**PP_4575 (Urea amidolyase-related protein), Pseudomonas putida**

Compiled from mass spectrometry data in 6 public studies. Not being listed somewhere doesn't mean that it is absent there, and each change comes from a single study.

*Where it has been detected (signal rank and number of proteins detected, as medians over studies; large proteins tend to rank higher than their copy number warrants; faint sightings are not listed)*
- cultured cells  #1600 of 2600 (4 studies, 910 to 1800)

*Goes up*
- 24 h vs 8 h in deepwell plates [Pseudomonas putida KT2440 engineered strain 2595]: quantified only in deepwell 24 h (n=3)
- 48 h vs 8 h in deepwell plates [Pseudomonas putida KT2440 engineered strain 2595]: quantified only in deepwell 48 h (n=3)
- 24 h vs 8 h in tubes [Pseudomonas putida KT2440 engineered strain 2595]: quantified only in tube 24 h (n=3)
- 48 h vs 8 h in tubes [Pseudomonas putida KT2440 engineered strain 2595]: quantified only in tube 48 h (n=3)

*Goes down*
- gacA deletion vs parent strain [engineered Pseudomonas putida KT2440 strain 2162 cells]: 3.6× (n=4)